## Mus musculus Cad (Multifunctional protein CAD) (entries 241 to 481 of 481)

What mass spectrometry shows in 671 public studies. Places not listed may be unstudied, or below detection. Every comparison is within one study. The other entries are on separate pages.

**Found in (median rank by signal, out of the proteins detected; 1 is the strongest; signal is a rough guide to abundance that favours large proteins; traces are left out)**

midbrain: rank 2100 of 5100 (1 study)
cerebral cortex: rank 2300 of 6300 (11 studies, middle half 2000 to 2900)
prostate: rank 1600 of 3100 (2 studies)
C2C12 myotubes: rank 1800 of 3700 (4 studies, 860 to 2100)
mixed forebrain culture: rank 1700 of 3300 (1 study)
adipose tissue: rank 2400 of 6500 (1 study)
retina: rank 2000 of 4500 (9 studies, middle half 1400 to 2500)
hippocampal neurons: rank 2600 of 7300 (2 studies, 2200 to 3000)
gonadal white adipocytes: rank 2700 of 7600 (1 study)
hippocampus: rank 2200 of 5200 (21 studies, middle half 2000 to 2800)
right atrium: rank 2300 of 5500 (2 studies, 2000 to 2600)
brain endothelial cells: rank 2300 of 5500 (3 studies, 2100 to 3400)
full-grown oocytes: rank 1900 of 3800 (2 studies, 1800 to 2000)
peritoneal macrophages: rank 2500 of 6800 (1 study)
MII oocytes: rank 2200 of 5200 (2 studies, 2000 to 2400)
liver endothelial cells: rank 2000 of 4100 (1 study)
late 1-cell embryo: rank 2200 of 5200 (2 studies, 2200 to 2300)
left atrium: rank 2300 of 5300 (2 studies, 1800 to 2700)
quadriceps muscle: rank 2100 of 4700 (2 studies, 2000 to 2300)
tendon: rank 1700 of 3000 (2 studies, 1300 to 2100)
kidney glomerulus: rank 3000 of 8800 (1 study)
macrophages: rank 2400 of 5500 (2 studies, 1200 to 3600)
cultured microglia: rank 2700 of 7000 (1 study)
brown adipose tissue: rank 2200 of 4600 (9 studies, middle half 1600 to 2800)
cecum: rank 2100 of 4200 (1 study)
cerebellum: rank 2600 of 6000 (7 studies, 1300 to 3000)
cortical GFP-negative cells: rank 2100 of 3900 (2 studies, 1000 to 3200)
subcutaneous adipose tissue: rank 2700 of 6200 (2 studies, 2600 to 2800)
kidney: rank 2700 of 5800 (17 studies, middle half 1800 to 3500)
aorta: rank 2300 of 4400 (3 studies, 1500 to 2300)
visceral adipose tissue: rank 2800 of 6300 (2 studies, 2600 to 2900)
spinal cord: rank 2100 of 3500 (3 studies, 1600 to 2100)
striatum: rank 2800 of 6100 (6 studies, 1400 to 3900)
muscle: rank 2100 of 3500 (1 study)
hypothalamus: rank 2900 of 6300 (5 studies, 1800 to 3900)
muscle-tendon junction: rank 2100 of 3400 (1 study)
Hoxb8-derived macrophages: rank 2400 of 4300 (1 study)
frontal cortex: rank 2800 of 5400 (2 studies, 2200 to 3300)
liver-recruited macrophages: rank 2600 of 4600 (1 study)
mesangial cells: rank 2200 of 3500 (1 study)
glomerulus: rank 2500 of 4200 (3 studies, 2200 to 2700)
skeletal muscle: rank 2300 of 3700 (6 studies, 1300 to 2900)
intestinal epithelial cells: rank 3400 of 7300 (1 study)
cardiomyocytes: rank 3100 of 5800 (2 studies)
glomerular endothelial cells: rank 2600 of 4000 (1 study)
right ventricle: rank 2900 of 4900 (3 studies, 2300 to 2900)
soleus muscle: rank 2900 of 5100 (2 studies, 2600 to 3200)
nucleus accumbens: rank 3000 of 5400 (1 study)
left ventricle: rank 3000 of 4900 (4 studies, 2300 to 3100)
forebrain excitatory neurons: rank 3000 of 4700 (1 study)
splenic red pulp macrophages: rank 3700 of 6400 (1 study)
dentate gyrus: rank 3200 of 4700 (1 study)
kidney tubules: rank 4000 of 6600 (1 study)

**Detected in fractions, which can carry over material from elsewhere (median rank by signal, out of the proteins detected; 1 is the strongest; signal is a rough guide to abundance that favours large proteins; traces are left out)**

lung, extracellular vesicles: rank 23 of 3600 (1 study)
embryonic stem cells, nucleus: rank 69 of 4200 (1 study)
primary myoblasts, cytoplasm: rank 67 of 3800 (1 study)
SCLC cells, extracellular vesicles: rank 57 of 2300 (1 study)
neocortex, 80S ribosomes: rank 65 of 2200 (1 study)
epiblast stem cells, chromatin: rank 150 of 4000 (1 study)
embryonic stem cells, cytosol: rank 140 of 3300 (1 study)
embryonic stem cells, ribosome pellet: rank 67 of 730 (1 study)
dermal microvascular endothelial cells, extracellular vesicles: rank 170 of 3300 (1 study)
neocortex, polysomes: rank 140 of 2000 (1 study)
C2C12 cells, cytoplasm: rank 290 of 6900 (1 study)
embryonic stem cells, ribosome-associated proteins: rank 100 of 730 (1 study)
pancreas, soluble fraction: rank 240 of 4000 (1 study)
brain microvessels, microvascular fragments: rank 380 of 9100 (1 study)
TKE2 cells, extracellular vesicles: rank 140 of 1200 (1 study)
small intestinal epithelial cells, cytosol: rank 330 of 4900 (1 study)
induced regulatory T cells, cell surface: rank 230 of 2400 (1 study)
brain endothelial cells, extracellular vesicles: rank 340 of 4900 (1 study)
mesothelial cells, cytosol: rank 310 of 4200 (1 study)
embryonic fibroblasts, membranes: rank 310 of 3700 (1 study)
bone marrow, cytoplasm: rank 470 of 7300 (1 study)
T-cell blasts, exosomes: rank 310 of 3100 (1 study)
early differentiated embryonic stem cells, chromatin: rank 370 of 4200 (1 study)
embryonic fibroblasts, cytoplasm: rank 260 of 2000 (1 study)
cortical neurons, membranes: rank 260 of 1900 (1 study)
M1 myeloid leukemia cells, cell surface: rank 170 of 800 (1 study)
pancreatic cancer cells, cell surface: rank 150 of 590 (1 study)
T-cell blasts, T-cell immunological synaptosomes: rank 360 of 3300 (1 study)
MIN6 cells, extracellular vesicles: rank 220 of 1100 (1 study)
cytotoxic T cells, extracellular vesicles: rank 300 of 1500 (1 study)
embryonic stem cells, mitotic chromosomes: rank 420 of 3100 (1 study)
4T1 cells, extracellular vesicles: rank 260 of 1100 (1 study)
pancreatic cancer cells, culture medium: rank 430 of 2800 (1 study)
frontal cortex, synaptosomes: rank 490 of 3000 (1 study)
stem cells, chromatin: rank 590 of 4300 (1 study)
MH-S cells, extracellular vesicles: rank 600 of 4300 (1 study)
macrophages, ribosomes: rank 380 of 1400 (1 study)
retina, membranes: rank 670 of 4200 (1 study)
hepatic stellate cells, cytosol: rank 590 of 3100 (1 study)
B16-F10 cells, extracellular vesicles: rank 420 of 1500 (1 study)
bone marrow, membranes: rank 1000 of 8900 (1 study)
E0771 LM2 cells, plasma membrane: rank 640 of 3300 (1 study)
spinal cord, insoluble fraction: rank 700 of 3800 (1 study)
iKras PDAC cells, OOPS organic phase: rank 580 of 2600 (1 study)
cerebral cortex, synaptoneurosomes: rank 1100 of 8600 (1 study)
astrocytes, culture medium: rank 780 of 3400 (1 study)
iKras PDAC cells, RNA-bound proteins (OOPS interface): rank 700 of 2600 (1 study)
pluripotent stem cells, chromatin: rank 1000 of 5600 (1 study)
hippocampus, cytosol: rank 1200 of 7800 (1 study)
liver, post-nuclear supernatant: rank 880 of 3800 (1 study)
9091 pancreatic cancer cells, culture medium: rank 760 of 2700 (1 study)
intestinal organoids, mitochondria: rank 750 of 2700 (1 study)
cerebral cortex, cytosol: rank 1300 of 8200 (1 study)
small intestinal epithelial cells, membranes: rank 1200 of 6400 (1 study)
embryonic stem cells, chromatin: rank 1000 of 4200 (3 studies, 660 to 1900)
bone marrow neutrophils, neutrophil extracellular traps: rank 1100 of 4600 (1 study)
cerebral cortex, synaptosomes: rank 1500 of 8100 (1 study)
mesothelial cells, membranes: rank 1400 of 6000 (1 study)
brain, membranes: rank 1300 of 4600 (1 study)
C2C12 cells, nucleus: rank 1500 of 5800 (1 study)
gastrocnemius muscle, soluble fraction: rank 1300 of 4300 (1 study)
hippocampus, synaptosomes: rank 1800 of 8100 (1 study)
liver, cytoplasm: rank 1800 of 6600 (1 study)

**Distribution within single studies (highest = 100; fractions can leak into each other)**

morula 100, blastocyst 97, 8-cell embryo 8
left atrium 100, right atrium 88, right ventricle 64, left ventricle 50
intestinal crypt (Paneth cell-enriched) 100, intestinal smooth muscle 17, intestinal villus 13
thymus 100, spleen 34, lung 1
morula 100, blastocyst 96, 8-cell embryo 64, 4-cell embryo 25, down to late 1-cell embryo 15
BV-2 cells 100, cultured microglia 22, microglia 13
bone marrow 100, spleen 80, stomach 39, lung 30, down to kidney 11
paw skin 100, sciatic nerve 57, dorsal root ganglion 50, dorsal spinal cord 31
fractions of neural stem cells: cytosol 100, whole 50, nucleus 6
fractions of 4T1 cells: small extracellular vesicles 100, large extracellular vesicles 35, blebbisomes 28, 2800 g pellet 8, down to motile vesicles 2

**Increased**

low-quality vs standard-quality feeder layer, medium at 6 h [conditioned medium of lethally irradiated mouse 3T3-J2 fibroblast feeder cells]: 3.5x (n=3)
low-quality vs standard-quality feeder layer, medium at 16 h [conditioned medium of lethally irradiated mouse 3T3-J2 fibroblast feeder cells]: 4.1x (n=3)
8-cell embryo vs 4-cell embryo [mouse oocytes and preimplantation embryos]: 2.5x (n=3)
LPS + IL-4 stimulation vs naive [primary B cells from mouse lymph nodes, activated in culture]: 3.6x (n=3)
activated vs naive [primary B cells from mouse lymph nodes]: 4.2x (n=3)
LPS and IL-4 (24 h) vs naive [CD19+ B cells sorted from lymph nodes of adult C57BL/6 mice]: 2.9x (n=3)
TLR9 ligand added vs none, in wild-type B cells stimulated with anti-IgM and anti-CD40 [splenic CD23+ B cells from mice, purified and stimulated in vitro]: 1.3x (n=4)
TLR9 ligand added vs none, in Rock1 knockout B cells stimulated with anti-IgM and anti-CD40 [splenic CD23+ B cells from mice, purified and stimulated in vitro]: 1.3x (n=4)
anti-CD40 (40 h) vs naive [B cells purified from lymph nodes of adult C57BL/6 mice]: 2.1x (n=3)
anti-CD40 + IL-4 (40 h) vs naive [B cells purified from lymph nodes of adult C57BL/6 mice]: 2.9x (n=3)
anti-IgM (40 h) vs naive [B cells purified from lymph nodes of adult C57BL/6 mice]: 4.2x (n=3)
anti-IgM + anti-CD40 (40 h) vs naive [B cells purified from lymph nodes of adult C57BL/6 mice]: 4.5x (n=3); this study has 2 more such comparisons
blastocyst vs full-grown oocyte [blastocysts from C57BL/6J female x PWK/PhJ male mice, cultured in vitro from 8-cell embryos vs full-grown oocytes of C57BL/6J female mice]: 12x (n=2)
leukemia with homozygous mutant IL7R vs control pro/pre-B cells [sorted CD45-intermediate B220-intermediate IgM-negative pro- and pre-B cell precursors from bone marrow of mice]: 1.5x (n=3)
sorafenib vs DMSO [C2C12 mouse myotubes]: 1.7x (n=3)
24 h anti-CD3/CD28 activation vs resting, wild type [naive CD4 T cells sorted from lymph nodes of mice]: 3.2x (n=3)
CD3/CD28 stimulation for 48 h vs not stimulated, Foxk1 knockout [CD8+ T cells from wild-type mice]: 2.6x (n=4)
DSS colitis day 10 vs healthy [decellularized extracellular matrix of colon from mice]: 1.5x (n=5)
lysolecithin lesion at 7 dpi vs no injection [corpus callosum of mice]: 1.7x (n=4)
lysolecithin lesion at 14 dpi vs no injection [corpus callosum of mice]: 1.8x (n=5)
day 3 vs day 0 of reprogramming, wild-type [mouse embryonic fibroblasts and early iPSC colonies during reprogramming with Yamanaka factors]: 2.3x (n=3)
day 3 vs day 0 of reprogramming, CYLD-deficient [mouse embryonic fibroblasts and early iPSC colonies during reprogramming with Yamanaka factors]: 2.7x (n=3)
72 h of epiblast-like cell induction vs untreated [mouse embryonic stem cells (E14TG2a) differentiated towards epiblast-like cells]: 1.5x (n=4)
Becn1 knockout vs wild type, E16.5 [sorted Lin-Sca1+c-Kit+ hematopoietic stem and progenitor cells from E16.5 fetal liver of mice]: 2.9x (n=3)
COX10 knockout vs wild type [gastrocnemius muscle of adult male mice]: 2.2x (n=3)
72 h vs 0 h [mouse embryonic stem cell-derived gastruloids]: 1.6x (n=3)
96 h vs 0 h [mouse embryonic stem cell-derived gastruloids]: 1.8x (n=3)
120 h vs 0 h [mouse embryonic stem cell-derived gastruloids]: 1.8x (n=3)
medium from Atg7 knockout adipocytes vs medium from wild type adipocytes, both on high-fat diet [medium conditioned for 24 h by gonadal white adipose tissue adipocytes from high-fat-diet-fed mice]: 1.5x (n=4)
ischemia-reperfusion injury vs sham, both on control diet [kidney of male mice]: 1.7x (n=3)
Pkd1nl/nl vs wild type [extracted fraction of kidneys from mice]: quantified only in Pkd1 nl/nl (n=4)
MYC-driven hepatocellular carcinoma (MYC on) vs normal liver (MYC off) [liver of LAP-tTA/tetO-MYC mice]: 1.9x (n=9)
hepatocyte-specific Atg7 knockout vs control [cytoplasmic fraction of livers from 3-month-old C57BL/6 mice]: 1.9x
LPS plus insulin vs saline control [lung of adult male C57BL/6 mice]: quantified only in LPS + insulin (n=3)
4F mini-oocytes (day 21) vs in vivo fully grown oocytes [oocyte-like cells (mini-oocytes) induced in culture from mouse embryonic stem cells vs fully grown oocytes collected from ovaries of mice]: 2.5x (n=3)
8F mini-oocytes (day 21) vs in vivo fully grown oocytes [oocyte-like cells (mini-oocytes) induced in culture from mouse embryonic stem cells vs fully grown oocytes collected from ovaries of mice]: 2.7x (n=3)
morula vs 8-cell embryo [mouse oocytes and pre-implantation embryos, zona pellucida removed]: 12x (n=2)
morula vs 8-cell embryo [mouse oocytes and preimplantation embryos]: 1.5x (n=3)
24 h activation with anti-CD3/CD28 vs resting, young mice [naive CD4+ T cells purified from spleens of mice]: 3.9x (n=3)
activated (CD11a-positive) vs control (CD11a-negative) CD4+ T cells, in wild-type mice [flow-sorted splenic CD4+ T cells from Plasmodium chabaudi-infected mice at day 6 of infection]: 2x (n=3)
activated (CD11a-positive) vs control (CD11a-negative) CD4+ T cells, in P2rx7 knockout mice [flow-sorted splenic CD4+ T cells from Plasmodium chabaudi-infected mice at day 6 of infection]: 2.9x (n=3)

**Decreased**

trametinib plus nintedanib (3 days) vs untreated [secreted proteins in concentrated culture supernatant of mouse 9091 pancreatic cancer cells]: 8.8x (n=3)
trametinib plus nintedanib (7 days) vs untreated [secreted proteins in concentrated culture supernatant of mouse 9091 pancreatic cancer cells]: 11x (n=3)
Myc knockout vs control [splenic follicular B cells from mice, sorted and activated in culture with anti-IgM and IL-4 for 24 h]: 1.7x (n=3)
4 weeks vs 1 week of age [brain of C57BL/6J mice]: 2.4x (n=9)
DSS-induced colitis vs healthy control [colon of adult C57BL/6 mice]: 1.5x (n=2)
C. rodentium-attached vs non-attached cells, wild-type infection at 6 dpi [EpCAM+ colonic epithelial cells sorted from distal colon of C57BL/6 mice]: 2.7x (n=3)
C. rodentium-attached vs non-attached cells, CRM12 infection at 6 dpi [EpCAM+ colonic epithelial cells sorted from distal colon of C57BL/6 mice]: 1.5x (n=3)
RAPIDASH eluate vs sucrose cushion pellet [ribosome-associated proteins enriched by RAPIDASH from mouse E14 embryonic stem cells vs ribosome-containing sucrose cushion pellet from mouse E14 embryonic stem cells]: 1.3x (n=3)
differentiated enterocyte-like state (Wnt inhibition with IWP-2) vs crypt-like state (Wnt stimulation with CHIR99021) [mini-gut organoids grown from mouse Lgr5+ intestinal stem cells in Matrigel]: 3.1x (n=3)
differentiated (Wnt inhibition, IWP-2) vs crypt-like (Wnt stimulation, CHIR99021) [mini-gut organoids grown in Matrigel from mouse Lgr5+ intestinal stem cells]: 3.1x (n=3)
4-OHT-induced Cdk8 deletion (Cdk8/19 knockout) vs ethanol vehicle [small intestinal organoids from VillinCreER T2 Cdk8 flox/flox Cdk19 knockout mice]: 1.7x (n=3)
4 weeks vs 1 week of age [kidney of C57BL/6J mice]: 2.8x (n=10)
p62 T352A knock-in vs p62 wild type, both with hepatocyte Atg7 knockout [cytoplasmic fraction of livers from 3-month-old C57BL/6 mice]: 1.7x
32 °C vs 37 °C, both in 350 mOsm/l medium [quiescent primary lung fibroblasts from mice, grown to confluence in culture]: 1.3x (n=2)
day 21 vs day 7 of osteogenic differentiation [matrix vesicles isolated from extracellular matrix of MC3T3-E1 mouse osteoblast cultures]: 1.7x (n=3)
valinomycin with oleic acid vs valinomycin alone [mouse NIH-3T3 fibroblasts]: 1.7x (n=3)
postnatal day 5 vs day 2 [oocytes isolated from mouse ovaries]: 2x (n=6)
postnatal day 10 vs day 5 [oocytes isolated from mouse ovaries]: 1.5x (n=6)
4 weeks vs 1 week of age [spleen of C57BL/6J mice]: 1.7x (n=10)

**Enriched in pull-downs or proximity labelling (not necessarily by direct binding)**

Twinkle-K320E-APEX2 vs empty vector [APEX2 proximity-labelling streptavidin pull-downs from mouse C2C12 myoblasts]: quantified only in K320E-APEX2 (n=3)
IRSp53-GFP pull-down vs GFP alone, both untreated [anti-GFP pull-downs from mouse CAD cells]: 17x (n=5)
Myc-BirA*-TRIM67 deltaRING pull-down vs Myc-BirA* alone [streptavidin pull-downs of biotinylated proteins from cultured mouse embryonic cortical neurons]: 2.1x (n=2)
wild-type bait pull-down vs control pull-down [affinity pull-downs from cultured mouse cells]: 2.7x (n=3)
FLAG-Eif4a2 PTC pull-down vs empty FLAG vector [anti-FLAG pull-downs from Eif4a2-knockout mouse embryonic stem cells]: 3.1x (n=3)
KLF5 antibody pull-down vs IgG control [anti-KLF5 and control IgG immunoprecipitations from mouse E14 embryonic stem cells]: 6.7x (n=3)
BMAL1 pull-down vs IgG control, ZT7 [chromatin immunoprecipitates from formaldehyde-crosslinked liver of C57BL/6N mice]: quantified only in BMAL1 ZT7 (n=4)
BMAL1 pull-down vs IgG control, with benzonase [benzonase-treated chromatin immunoprecipitates from formaldehyde-crosslinked liver of C57BL/6N mice]: 2.5x (n=4)
BMAL1 pull-down vs control IgG [anti-BMAL1, anti-CLOCK and control IgG chromatin pull-downs from crosslinked nuclear extracts of liver of adult C57BL/6N mice]: quantified only in Liver BMAL1 (n=4)
BMAL1 pull-down vs control IgG [anti-BMAL1, anti-CLOCK and control IgG chromatin pull-downs from crosslinked nuclear extracts of lung of adult C57BL/6N mice]: quantified only in Lung BMAL1 (n=4)
HA-FLAG-CCNF pull-down vs HA-FLAG-TBC1D7 pull-down [anti-HA pull-downs from mouse N2a cells stably expressing HA-FLAG-tagged proteins]: 2.7x (n=3)
FLAG-Trnp1 pull-down vs untagged Trnp1 control [anti-FLAG pull-downs from nuclear extracts of mouse P19 cells expressing Trnp1]: quantified only in FLAG-Trnp1 (n=3)
3XFLAG-TAZ pull-down vs 3XFLAG-Ruby pull-down [anti-FLAG pull-downs from conditionally immortalized mouse podocytes (hsMPs) expressing 3XFLAG-tagged protein]: quantified only in TAZ bait (n=5)
R3 peptide pull-down vs A3 control peptide pull-down [pull-downs with biotinylated peptides from sciatic nerve axoplasm of mice]: 19x (n=3)
R4 peptide pull-down vs N4 control peptide pull-down [pull-downs with biotinylated peptides from sciatic nerve axoplasm of mice]: quantified only in R4 peptide (n=3)
KLF5 antibody pull-down vs IgG control [anti-KLF5 and control IgG immunoprecipitations from mouse trophoblast stem cells]: 3.2x (n=3)

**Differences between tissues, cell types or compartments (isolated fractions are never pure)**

big EVs vs small EVs [Mus musculus 4T1 cells]: 2.2x higher (n=3)
MoVes vs small EVs [extracellular vesicles from mouse 4T1 breast cancer cells]: 36x lower (n=3)
MoVes vs large EVs [extracellular vesicles from mouse 4T1 breast cancer cells]: 16x lower (n=3)
GFP-positive interneurons vs GFP-negative cells, both from sham mice [Mus musculus]: 2x lower (n=6)
distal vs proximal colon epithelium [Mus musculus]: 1.7x higher (n=4)
dorsal spinal cord vs dorsal root ganglia [Mus musculus]: 1.6x lower (n=6)
crypt region (Paneth cell-enriched) vs villi [laser-capture microdissected regions of mouse small intestine]: 7.7x higher (n=3)
crypt region (Paneth cell-enriched) vs smooth muscle [laser-capture microdissected regions of mouse small intestine]: 5.9x higher (n=3)
villi vs crypts, both pair-fed [Mus musculus]: 3.1x lower (n=7)
kidney vs brain [Mus musculus]: 1.4x lower (n=2)
kidney vs liver, ZT4 [Mus musculus nuclear extract]: 2.4x lower (n=3)
kidney vs liver, ZT7 [Mus musculus nuclear extract]: 3.1x lower (n=3)
left atrium vs left ventricle [heart tissue of mice]: 1.9x higher (n=3)
nucleus vs whole cell input [mouse neural stem cells]: 8x lower (n=4)
nucleus vs cytosol [mouse neural stem cells]: 16x lower (n=4)
TIS vs parental cell lysate [Mus musculus T-cell blasts]: 1.7x lower (n=3)
exosomes vs parental cell lysate [Mus musculus T-cell blasts]: 1.6x lower (n=3)
thymus vs spleen [Mus musculus]: 2.5x higher (n=3)

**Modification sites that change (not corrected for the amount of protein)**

S1038 phosphorylation (B2RQC6): ruxolitinib and EPO vs EPO alone, wild-type JAK2 [mouse Ba/F3 pro-B cells expressing JAK2]: 1.9x lower (n=4)
S1406 phosphorylation (B2RQC6): MEK inhibitor vs DMSO [mouse Ba/F3 pro-B cells expressing JAK2 V617F]: 2.4x higher (n=4)
S1406 phosphorylation (B2RQC6): long-acting glucagon analogue vs vehicle, chow diet [liver of mice]: 2.9x higher (n=4)
S1406 phosphorylation (B2RQC6): norepinephrine (30 min) vs untreated [isolated pancreatic islets of mice]: 1.7x lower (n=3)
S1407 phosphorylation (B2RQC6): JAK2 V617F vs wild-type JAK2, both untreated [mouse Ba/F3 pro-B cells expressing JAK2]: 1.6x higher (n=4)
S1407 phosphorylation (B2RQC6): norepinephrine (30 min) vs untreated [isolated pancreatic islets of mice]: 2x lower (n=3)
S1859 phosphorylation (B2RQC6): chronic insulin vs untreated, both insulin-stimulated [mouse 3T3-L1 adipocytes differentiated in culture]: 1.9x lower (n=4)
S1859 phosphorylation (B2RQC6): JAK2 V617F vs wild-type JAK2, both untreated [mouse Ba/F3 pro-B cells expressing JAK2]: 2.4x higher (n=4)
S1859 phosphorylation (B2RQC6): quizartinib (24 h) vs untreated [mouse Ba/F3 cells expressing FLT3-ITD with the insertion in the juxtamembrane domain]: 3.3x lower (n=4)
S1859 phosphorylation (B2RQC6): HBSS starvation (1 h) vs fed DMEM, in ULK1-re-expressing cells [ULK1/ULK2 double knockout mouse embryonic fibroblasts]: 1.9x lower (n=5)
S1859 phosphorylation (UID13904): 1 Gy X-rays vs unirradiated, 5 min after irradiation [mouse IB10 embryonic stem cells]: 1.6x higher (n=6)
S1859 phosphorylation (B2RQC6): 32 °C vs 37 °C, both in 350 mOsm/l medium [quiescent primary lung fibroblasts from mice, grown to confluence in culture]: 1.5x lower (n=2)
S1859 phosphorylation (B2RQC6): Fgfr2 lacking exon 18 overexpression vs GFP [mouse NMuMG mammary epithelial cells stably expressing the indicated construct]: 1.6x higher (n=4)
S1859 phosphorylation (B2RQC6): Fgfr2 lacking exon 18 vs full-length Fgfr2 [mouse NMuMG mammary epithelial cells stably expressing the indicated construct]: 1.7x higher (n=4)
S1859 phosphorylation (B2RQC6): Fgfr2 lacking exon 18 fused to Bicc1 vs full-length Fgfr2 fused to Bicc1 [mouse NMuMG mammary epithelial cells stably expressing the indicated construct]: 2x higher (n=3)
S1900 phosphorylation (B2RQC6): chronic insulin vs untreated, both insulin-stimulated [mouse 3T3-L1 adipocytes differentiated in culture]: 1.6x lower (n=4)
S1900 phosphorylation (B2RQC6): EPO vs untreated, wild-type JAK2 [mouse Ba/F3 pro-B cells expressing JAK2]: 3x lower (n=4)
S1900 phosphorylation (B2RQC6): HBSS starvation (1 h) vs fed DMEM, in ULK1-re-expressing cells [ULK1/ULK2 double knockout mouse embryonic fibroblasts]: 1.5x higher (n=5)
S64 phosphorylation (B2RQC6): Fgfr2 lacking exon 18 overexpression vs GFP [mouse NMuMG mammary epithelial cells stably expressing the indicated construct]: 1.7x lower (n=4)
T1833 phosphorylation (B2RQC6): HBSS starvation (1 h) vs fed DMEM, in ULK1-re-expressing cells [ULK1/ULK2 double knockout mouse embryonic fibroblasts]: 2x higher (n=5)
T1884 phosphorylation (B2RQC6): HBSS starvation (1 h) vs fed DMEM, in ULK1-re-expressing cells [ULK1/ULK2 double knockout mouse embryonic fibroblasts]: 1.9x lower (n=5)